Proteins detected in unenriched human blood plasma by label-free DIA mass spectrometry (rows 1–228 of 456)

Human blood plasma was digested directly, without depletion or enrichment, and analysed by data-independent acquisition on an Orbitrap Astral mass spectrometer. It serves as the baseline in a comparison of plasma proteomics workflows. Plasma spans a very wide range of protein concentrations, so without enrichment the measurement is dominated by a few very abundant secreted proteins.

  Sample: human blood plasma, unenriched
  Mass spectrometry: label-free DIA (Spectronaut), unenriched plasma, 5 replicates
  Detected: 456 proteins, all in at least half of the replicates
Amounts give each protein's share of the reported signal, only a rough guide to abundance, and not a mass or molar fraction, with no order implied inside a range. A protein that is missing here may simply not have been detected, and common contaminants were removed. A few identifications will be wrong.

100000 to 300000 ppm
{"gene": "ALB", "protein id": "P02768", "protein name": "Albumin"}

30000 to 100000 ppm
{"gene": "HP", "protein id": "P00738", "protein name": "Haptoglobin"}
{"gene": "IGHA1", "protein id": "P01876", "protein name": "Immunoglobulin heavy constant alpha 1"}
{"gene": "IGHG1", "protein id": "P01857", "protein name": "Immunoglobulin heavy constant gamma 1"}
{"gene": "SERPINA1", "protein id": "P01009", "protein name": "Alpha-1-antitrypsin"}

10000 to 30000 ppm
{"gene": "A2M", "accession": "P01023", "name": "Alpha-2-macroglobulin"}
{"gene": "APOA1", "accession": "P02647", "name": "Apolipoprotein A-I"}
{"gene": "C3", "accession": "P01024", "name": "Complement C3"}
{"gene": "FGA", "accession": "P02671", "name": "Fibrinogen alpha chain"}
{"gene": "FGB", "accession": "P02675", "name": "Fibrinogen beta chain"}
{"gene": "FGG", "accession": "P02679", "name": "Fibrinogen gamma chain"}
{"gene": "HPX", "accession": "P02790", "name": "Hemopexin"}
{"gene": "IGHG2", "accession": "P01859", "name": "Immunoglobulin heavy constant gamma 2"}
{"gene": "IGKC", "accession": "P01834", "name": "Immunoglobulin kappa constant"}
{"gene": "IGLC3", "accession": "P0DOY3", "name": "Immunoglobulin lambda constant 3"}
{"gene": "IGLL5", "accession": "B9A064", "name": "Immunoglobulin lambda-like polypeptide 5"}
{"gene": "ORM1", "accession": "P02763", "name": "Alpha-1-acid glycoprotein 1"}
{"gene": "TF", "accession": "P02787", "name": "Serotransferrin"}

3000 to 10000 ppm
{"gene": "A1BG", "protein id": "P04217", "protein name": "Alpha-1B-glycoprotein"}
{"gene": "AHSG", "protein id": "P02765", "protein name": "Alpha-2-HS-glycoprotein"}
{"gene": "APOA2", "protein id": "P02652", "protein name": "Apolipoprotein A-II"}
{"gene": "APOD", "protein id": "P05090", "protein name": "Apolipoprotein D"}
{"gene": "APOH", "protein id": "P02749", "protein name": "Beta-2-glycoprotein 1"}
{"gene": "AZGP1", "protein id": "P25311", "protein name": "Zinc-alpha-2-glycoprotein"}
{"gene": "C4A", "protein id": "P0C0L4", "protein name": "Complement C4-A"}
{"gene": "CFB", "protein id": "P00751", "protein name": "Complement factor B"}
{"gene": "CLU", "protein id": "P10909", "protein name": "Clusterin"}
{"gene": "CP", "protein id": "P00450", "protein name": "Ceruloplasmin"}
{"gene": "GC", "protein id": "P02774", "protein name": "Vitamin D-binding protein"}
{"gene": "IGHG3", "protein id": "P01860", "protein name": "Immunoglobulin heavy constant gamma 3"}
{"gene": "IGHG4", "protein id": "P01861", "protein name": "Immunoglobulin heavy constant gamma 4"}
{"gene": "IGHM", "protein id": "P01871", "protein name": "Immunoglobulin heavy constant mu"}
{"gene": "IGHV3-33", "protein id": "P01772", "protein name": "Immunoglobulin heavy variable 3-33"}
{"gene": "IGKV3-15", "protein id": "P01624", "protein name": "Immunoglobulin kappa variable 3-15"}
{"gene": "IGKV3-20", "protein id": "P01619", "protein name": "Immunoglobulin kappa variable 3-20"}
{"gene": "IGKV4-1", "protein id": "P06312", "protein name": "Immunoglobulin kappa variable 4-1"}
{"gene": "ITIH1", "protein id": "P19827", "protein name": "Inter-alpha-trypsin inhibitor heavy chain H1"}
{"gene": "ITIH2", "protein id": "P19823", "protein name": "Inter-alpha-trypsin inhibitor heavy chain H2"}
{"gene": "ITIH4", "protein id": "Q14624", "protein name": "Inter-alpha-trypsin inhibitor heavy chain H4"}
{"gene": "KNG1", "protein id": "P01042", "protein name": "Kininogen-1"}
{"gene": "ORM2", "protein id": "P19652", "protein name": "Alpha-1-acid glycoprotein 2"}
{"gene": "PLG", "protein id": "P00747", "protein name": "Plasminogen"}
{"gene": "SERPINA3", "protein id": "P01011", "protein name": "Alpha-1-antichymotrypsin"}
{"gene": "SERPINC1", "protein id": "P01008", "protein name": "Antithrombin-III"}
{"gene": "SERPINF2", "protein id": "P08697", "protein name": "Alpha-2-antiplasmin"}
{"gene": "SERPING1", "protein id": "P05155", "protein name": "Plasma protease C1 inhibitor"}
{"gene": "TTR", "protein id": "P02766", "protein name": "Transthyretin"}
{"gene": "VTN", "protein id": "P04004", "protein name": "Vitronectin"}

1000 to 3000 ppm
{"symbol": "AFM", "accession": "P43652", "protein": "Afamin"}
{"symbol": "AGT", "accession": "P01019", "protein": "Angiotensinogen"}
{"symbol": "AMBP", "accession": "P02760", "protein": "Protein AMBP"}
{"symbol": "APCS", "accession": "P02743", "protein": "Serum amyloid P-component"}
{"symbol": "APOA4", "accession": "P06727", "protein": "Apolipoprotein A-IV"}
{"symbol": "APOB", "accession": "P04114", "protein": "Apolipoprotein B-100"}
{"symbol": "APOC3", "accession": "P02656", "protein": "Apolipoprotein C-III"}
{"symbol": "APOE", "accession": "P02649", "protein": "Apolipoprotein E"}
{"symbol": "APOM", "accession": "O95445", "protein": "Apolipoprotein M"}
{"symbol": "C1QB", "accession": "P02746", "protein": "Complement C1q subcomponent subunit B"}
{"symbol": "C1QC", "accession": "P02747", "protein": "Complement C1q subcomponent subunit C"}
{"symbol": "C1S", "accession": "P09871", "protein": "Complement C1s subcomponent"}
{"symbol": "C4B", "accession": "P0C0L5", "protein": "Complement C4-B"}
{"symbol": "C4BPA", "accession": "P04003", "protein": "C4b-binding protein alpha chain"}
{"symbol": "C5", "accession": "P01031", "protein": "Complement C5"}
{"symbol": "C9", "accession": "P02748", "protein": "Complement component C9"}
{"symbol": "CD5L", "accession": "O43866", "protein": "CD5 antigen-like"}
{"symbol": "CFH", "accession": "P08603", "protein": "Complement factor H"}
{"symbol": "CFHR1", "accession": "Q03591", "protein": "Complement factor H-related protein 1"}
{"symbol": "CFI", "accession": "P05156", "protein": "Complement factor I"}
{"symbol": "F2", "accession": "P00734", "protein": "Prothrombin"}
{"symbol": "FN1", "accession": "P02751", "protein": "Fibronectin"}
{"symbol": "GSN", "accession": "P06396", "protein": "Gelsolin"}
{"symbol": "HPR", "accession": "P00739", "protein": "Haptoglobin-related protein"}
{"symbol": "HRG", "accession": "P04196", "protein": "Histidine-rich glycoprotein"}
{"symbol": "IGHA2", "accession": "P01877", "protein": "Immunoglobulin heavy constant alpha 2"}
{"symbol": "IGHV3-23", "accession": "P01764", "protein": "Immunoglobulin heavy variable 3-23"}
{"symbol": "IGHV3-7", "accession": "P01780", "protein": "Immunoglobulin heavy variable 3-7"}
{"symbol": "IGHV3-73", "accession": "A0A0B4J1V6", "protein": "Immunoglobulin heavy variable 3-73"}
{"symbol": "IGHV3-74", "accession": "A0A0B4J1X5", "protein": "Immunoglobulin heavy variable 3-74"}
{"symbol": "IGKV1-5", "accession": "P01602", "protein": "Immunoglobulin kappa variable 1-5"}
{"symbol": "IGKV2-29", "accession": "A2NJV5", "protein": "Immunoglobulin kappa variable 2-29"}
{"symbol": "IGKV3-11", "accession": "P04433", "protein": "Immunoglobulin kappa variable 3-11"}
{"symbol": "IGLV1-51", "accession": "P01701", "protein": "Immunoglobulin lambda variable 1-51"}
{"symbol": "IGLV3-19", "accession": "P01714", "protein": "Immunoglobulin lambda variable 3-19"}
{"symbol": "IGLV3-25", "accession": "P01717", "protein": "Immunoglobulin lambda variable 3-25"}
{"symbol": "IGLV8-61", "accession": "A0A075B6I0", "protein": "Immunoglobulin lambda variable 8-61"}
{"symbol": "JCHAIN", "accession": "P01591", "protein": "Immunoglobulin J chain"}
{"symbol": "LPA", "accession": "P08519", "protein": "Apolipoprotein(a)"}
{"symbol": "LRG1", "accession": "P02750", "protein": "Leucine-rich alpha-2-glycoprotein"}
{"symbol": "PGLYRP2", "accession": "Q96PD5", "protein": "N-acetylmuramoyl-L-alanine amidase"}
{"symbol": "PON1", "accession": "P27169", "protein": "Serum paraoxonase/arylesterase 1"}
{"symbol": "RBP4", "accession": "P02753", "protein": "Retinol-binding protein 4"}
{"symbol": "SAA4", "accession": "P35542", "protein": "Serum amyloid A-4 protein"}
{"symbol": "SERPIND1", "accession": "P05546", "protein": "Heparin cofactor 2"}

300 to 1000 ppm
{"symbol": "APOC1", "protein id": "P02654", "protein": "Apolipoprotein C-I"}
{"symbol": "APOC2", "protein id": "P02655", "protein": "Apolipoprotein C-II"}
{"symbol": "APOL1", "protein id": "O14791", "protein": "Apolipoprotein L1"}
{"symbol": "ATRN", "protein id": "O75882", "protein": "Attractin"}
{"symbol": "C1QA", "protein id": "P02745", "protein": "Complement C1q subcomponent subunit A"}
{"symbol": "C1R", "protein id": "P00736", "protein": "Complement C1r subcomponent"}
{"symbol": "C1RL", "protein id": "Q9NZP8", "protein": "Complement C1r subcomponent-like protein"}
{"symbol": "C2", "protein id": "P06681", "protein": "Complement C2"}
{"symbol": "C4BPB", "protein id": "P20851", "protein": "C4b-binding protein beta chain"}
{"symbol": "C6", "protein id": "P13671", "protein": "Complement component C6"}
{"symbol": "C7", "protein id": "P10643", "protein": "Complement component C7"}
{"symbol": "C8A", "protein id": "P07357", "protein": "Complement component C8 alpha chain"}
{"symbol": "C8B", "protein id": "P07358", "protein": "Complement component C8 beta chain"}
{"symbol": "CFHR2", "protein id": "P36980", "protein": "Complement factor H-related protein 2"}
{"symbol": "CFHR3", "protein id": "Q02985", "protein": "Complement factor H-related protein 3"}
{"symbol": "CLEC3B", "protein id": "P05452", "protein": "Tetranectin"}
{"symbol": "CPB2", "protein id": "Q96IY4", "protein": "Carboxypeptidase B2"}
{"symbol": "CPN2", "protein id": "P22792", "protein": "Carboxypeptidase N subunit 2"}
{"symbol": "F10", "protein id": "P00742", "protein": "Coagulation factor X"}
{"symbol": "F12", "protein id": "P00748", "protein": "Coagulation factor XII"}
{"symbol": "F13A1", "protein id": "P00488", "protein": "Coagulation factor XIII A chain"}
{"symbol": "FCN3", "protein id": "O75636", "protein": "Ficolin-3"}
{"symbol": "GPX3", "protein id": "P22352", "protein": "Glutathione peroxidase 3"}
{"symbol": "HABP2", "protein id": "Q14520", "protein": "Factor VII-activating protease"}
{"symbol": "HBA1", "protein id": "P69905", "protein": "Hemoglobin subunit alpha"}
{"symbol": "HBB", "protein id": "P68871", "protein": "Hemoglobin subunit beta"}
{"symbol": "IGHV1-2", "protein id": "P23083", "protein": "Immunoglobulin heavy variable 1-2"}
{"symbol": "IGHV1-69", "protein id": "P01742", "protein": "Immunoglobulin heavy variable 1-69"}
{"symbol": "IGHV2-5", "protein id": "P01817", "protein": "Immunoglobulin heavy variable 2-5"}
{"symbol": "IGHV2-70D", "protein id": "A0A0C4DH43", "protein": "Immunoglobulin heavy variable 2-70D"}
{"symbol": "IGHV3-49", "protein id": "A0A0A0MS15", "protein": "Immunoglobulin heavy variable 3-49"}
{"symbol": "IGHV3-72", "protein id": "A0A0B4J1Y9", "protein": "Immunoglobulin heavy variable 3-72"}
{"symbol": "IGHV3-9", "protein id": "P01782", "protein": "Immunoglobulin heavy variable 3-9"}
{"symbol": "IGHV4-30-2", "protein id": "A0A087WSY4", "protein": "Immunoglobulin heavy variable 4-30-2"}
{"symbol": "IGHV4-59", "protein id": "P01825", "protein": "Immunoglobulin heavy variable 4-59"}
{"symbol": "IGHV5-10-1", "protein id": "A0A0J9YXX1", "protein": "Immunoglobulin heavy variable 5-10-1"}
{"symbol": "IGHV5-51", "protein id": "A0A0C4DH38", "protein": "Immunoglobulin heavy variable 5-51"}
{"symbol": "IGHV6-1", "protein id": "A0A0B4J1U7", "protein": "Immunoglobulin heavy variable 6-1"}
{"symbol": "IGKV1-39/IGKV1D-39", "protein id": "P01597", "protein": "Immunoglobulin kappa variable 1-39"}
{"symbol": "IGKV1-8", "protein id": "A0A0C4DH67", "protein": "Immunoglobulin kappa variable 1-8"}
{"symbol": "IGKV1D-33/IGKV1-33", "protein id": "P01593", "protein": "Immunoglobulin kappa variable 1D-33"}
{"symbol": "IGKV2D-24/IGKV2-24", "protein id": "A0A075B6R9", "protein": "Probable non-functional immunoglobulin kappa variable 2D-24"}
{"symbol": "IGKV3D-20", "protein id": "A0A0C4DH25", "protein": "Immunoglobulin kappa variable 3D-20"}
{"symbol": "IGLC7", "protein id": "A0M8Q6", "protein": "Immunoglobulin lambda constant 7"}
{"symbol": "IGLV1-47", "protein id": "P01700", "protein": "Immunoglobulin lambda variable 1-47"}
{"symbol": "IGLV3-21", "protein id": "P80748", "protein": "Immunoglobulin lambda variable 3-21"}
{"symbol": "IGLV3-9", "protein id": "A0A075B6K5", "protein": "Immunoglobulin lambda variable 3-9"}
{"symbol": "IGLV4-69", "protein id": "A0A075B6H9", "protein": "Immunoglobulin lambda variable 4-69"}
{"symbol": "IGLV5-45", "protein id": "A0A087WSX0", "protein": "Immunoglobulin lambda variable 5-45"}
{"symbol": "IGLV7-43", "protein id": "P04211", "protein": "Immunoglobulin lambda variable 7-43"}
{"symbol": "IGLV9-49", "protein id": "A0A0B4J1Y8", "protein": "Immunoglobulin lambda variable 9-49"}
{"symbol": "KLKB1", "protein id": "P03952", "protein": "Plasma kallikrein"}
{"symbol": "LUM", "protein id": "P51884", "protein": "Lumican"}
{"symbol": "MASP1", "protein id": "P48740", "protein": "Mannan-binding lectin serine protease 1"}
{"symbol": "NAGLU", "protein id": "P54802", "protein": "Alpha-N-acetylglucosaminidase"}
{"symbol": "PPBP", "protein id": "P02775", "protein": "Platelet basic protein"}
{"symbol": "PROS1", "protein id": "P07225", "protein": "Vitamin K-dependent protein S"}
{"symbol": "SELENOP", "protein id": "P49908", "protein": "Selenoprotein P"}
{"symbol": "SERPINA4", "protein id": "P29622", "protein": "Kallistatin"}
{"symbol": "SERPINA6", "protein id": "P08185", "protein": "Corticosteroid-binding globulin"}
{"symbol": "SERPINA7", "protein id": "P05543", "protein": "Thyroxine-binding globulin"}
{"symbol": "SERPINF1", "protein id": "P36955", "protein": "Pigment epithelium-derived factor"}

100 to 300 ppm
{"gene": "ACTB", "accession": "P60709", "protein name": "Actin, cytoplasmic 1"}
{"gene": "ADIPOQ", "accession": "Q15848", "protein name": "Adiponectin"}
{"gene": "APOF", "accession": "Q13790", "protein name": "Apolipoprotein F"}
{"gene": "BCHE", "accession": "P06276", "protein name": "Cholinesterase"}
{"gene": "BTD", "accession": "P43251", "protein name": "Biotinidase"}
{"gene": "C8G", "accession": "P07360", "protein name": "Complement component C8 gamma chain"}
{"gene": "CD14", "accession": "P08571", "protein name": "Monocyte differentiation antigen CD14"}
{"gene": "CETP", "accession": "P11597", "protein name": "Cholesteryl ester transfer protein"}
{"gene": "CFD", "accession": "P00746", "protein name": "Complement factor D"}
{"gene": "CFP", "accession": "P27918", "protein name": "Properdin"}
{"gene": "CNDP1", "accession": "Q96KN2", "protein name": "Beta-Ala-His dipeptidase"}
{"gene": "CPN1", "accession": "P15169", "protein name": "Carboxypeptidase N catalytic chain"}
{"gene": "DEFA1", "accession": "P59665", "protein name": "Neutrophil defensin 1"}
{"gene": "ECM1", "accession": "Q16610", "protein name": "Extracellular matrix protein 1"}
{"gene": "F11", "accession": "P03951", "protein name": "Coagulation factor XI"}
{"gene": "F13B", "accession": "P05160", "protein name": "Coagulation factor XIII B chain"}
{"gene": "F5", "accession": "P12259", "protein name": "Coagulation factor V"}
{"gene": "F9", "accession": "P00740", "protein name": "Coagulation factor IX"}
{"gene": "FBLN1", "accession": "P23142", "protein name": "Fibulin-1"}
{"gene": "FCGBP", "accession": "Q9Y6R7", "protein name": "IgGFc-binding protein"}
{"gene": "FCN2", "accession": "Q15485", "protein name": "Ficolin-2"}
{"gene": "FETUB", "accession": "Q9UGM5", "protein name": "Fetuin-B"}
{"gene": "GPLD1", "accession": "P80108", "protein name": "Phosphatidylinositol-glycan-specific phospholipase D"}
{"gene": "HBG1", "accession": "P69891", "protein name": "Hemoglobin subunit gamma-1"}
{"gene": "HGFAC", "accession": "Q04756", "protein name": "Hepatocyte growth factor activator serine protease"}
{"gene": "IGFALS", "accession": "P35858", "protein name": "Insulin-like growth factor-binding protein complex acid labile subunit"}
{"gene": "IGFBP3", "accession": "P17936", "protein name": "Insulin-like growth factor-binding protein 3"}
{"gene": "IGHV2-26", "accession": "A0A0B4J1V2", "protein name": "Immunoglobulin heavy variable 2-26"}
{"gene": "IGHV2-70", "accession": "P01814", "protein name": "Immunoglobulin heavy variable 2-70"}
{"gene": "IGHV3-13", "accession": "P01766", "protein name": "Immunoglobulin heavy variable 3-13"}
{"gene": "IGHV3-15", "accession": "A0A0B4J1V0", "protein name": "Immunoglobulin heavy variable 3-15"}
{"gene": "IGHV3-35", "accession": "A0A0C4DH35", "protein name": "Probable non-functional immunoglobulin heavy variable 3-35"}
{"gene": "IGHV3-38", "accession": "A0A0C4DH36", "protein name": "Probable non-functional immunoglobulin heavy variable 3-38"}
{"gene": "IGHV3-43", "accession": "A0A0B4J1X8", "protein name": "Immunoglobulin heavy variable 3-43"}
{"gene": "IGHV3-64D", "accession": "A0A0J9YX35", "protein name": "Immunoglobulin heavy variable 3-64D"}
{"gene": "IGHV4-28", "accession": "A0A0C4DH34", "protein name": "Immunoglobulin heavy variable 4-28"}
{"gene": "IGHV4-4", "accession": "A0A075B6R2", "protein name": "Immunoglobulin heavy variable 4-4"}
{"gene": "IGKV1-17", "accession": "P01599", "protein name": "Immunoglobulin kappa variable 1-17"}
{"gene": "IGKV2-28/IGKV2D-28", "accession": "A0A075B6P5", "protein name": "Immunoglobulin kappa variable 2-28"}
{"gene": "IGKV6D-21", "accession": "A0A0A0MT36", "protein name": "Immunoglobulin kappa variable 6D-21"}
{"gene": "IGLV1-40", "accession": "P01703", "protein name": "Immunoglobulin lambda variable 1-40"}
{"gene": "IGLV2-11", "accession": "P01706", "protein name": "Immunoglobulin lambda variable 2-11"}
{"gene": "IGLV2-18", "accession": "A0A075B6J9", "protein name": "Immunoglobulin lambda variable 2-18"}
{"gene": "IGLV3-1", "accession": "P01715", "protein name": "Immunoglobulin lambda variable 3-1"}
{"gene": "IGLV3-10", "accession": "A0A075B6K4", "protein name": "Immunoglobulin lambda variable 3-10"}
{"gene": "IGLV6-57", "accession": "P01721", "protein name": "Immunoglobulin lambda variable 6-57"}
{"gene": "ITIH3", "accession": "Q06033", "protein name": "Inter-alpha-trypsin inhibitor heavy chain H3"}
{"gene": "LCAT", "accession": "P04180", "protein name": "Phosphatidylcholine-sterol acyltransferase"}
{"gene": "LGALS3BP", "accession": "Q08380", "protein name": "Galectin-3-binding protein"}
{"gene": "LYZ", "accession": "P61626", "protein name": "Lysozyme C"}
{"gene": "MST1", "accession": "P26927", "protein name": "Hepatocyte growth factor-like protein"}
{"gene": "PRG4", "accession": "Q92954", "protein name": "Proteoglycan 4"}
{"gene": "PZP", "accession": "P20742", "protein name": "Pregnancy zone protein"}
{"gene": "SAA1", "accession": "P0DJI8", "protein name": "Serum amyloid A-1 protein"}
{"gene": "SERPINA10", "accession": "Q9UK55", "protein name": "Protein Z-dependent protease inhibitor"}
{"gene": "SERPINA5", "accession": "P05154", "protein name": "Plasma serine protease inhibitor"}
{"gene": "SHBG", "accession": "P04278", "protein name": "Sex hormone-binding globulin"}
{"gene": "THBS1", "accession": "P07996", "protein name": "Thrombospondin-1"}

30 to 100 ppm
{"symbol": "CD44", "accession": "P16070", "protein name": "CD44 antigen"}
{"symbol": "CFHR5", "accession": "Q9BXR6", "protein name": "Complement factor H-related protein 5"}
{"symbol": "CRISP3", "accession": "P54108", "protein name": "Cysteine-rich secretory protein 3"}
{"symbol": "CST3", "accession": "P01034", "protein name": "Cystatin-C"}
{"symbol": "EFEMP1", "accession": "Q12805", "protein name": "EGF-containing fibulin-like extracellular matrix protein 1"}
{"symbol": "IGHV4-34", "accession": "P06331", "protein name": "Immunoglobulin heavy variable 4-34"}
{"symbol": "IGKV1-16", "accession": "P04430", "protein name": "Immunoglobulin kappa variable 1-16"}
{"symbol": "IGLL1", "accession": "P15814", "protein name": "Immunoglobulin lambda-like polypeptide 1"}
{"symbol": "IGLV5-37", "accession": "A0A075B6J1", "protein name": "Immunoglobulin lambda variable 5-37"}
{"symbol": "LBP", "accession": "P18428", "protein name": "Lipopolysaccharide-binding protein"}
{"symbol": "PLTP", "accession": "P55058", "protein name": "Phospholipid transfer protein"}
{"symbol": "PROC", "accession": "P04070", "protein name": "Vitamin K-dependent protein C"}
{"symbol": "PROZ", "accession": "P22891", "protein name": "Vitamin K-dependent protein Z"}
{"symbol": "SELL", "accession": "P14151", "protein name": "L-selectin"}
{"symbol": "TGFBI", "accession": "Q15582", "protein name": "Transforming growth factor-beta-induced protein ig-h3"}

Albumin leads the list by a wide margin, followed by immunoglobulin chains, alpha-1-antitrypsin, haptoglobin, transferrin and fibrinogen, the familiar high-abundance proteins of plasma. Complement components, apolipoproteins and protease inhibitors make up much of the remainder, while tissue-leakage and signalling proteins sit far down the ranking.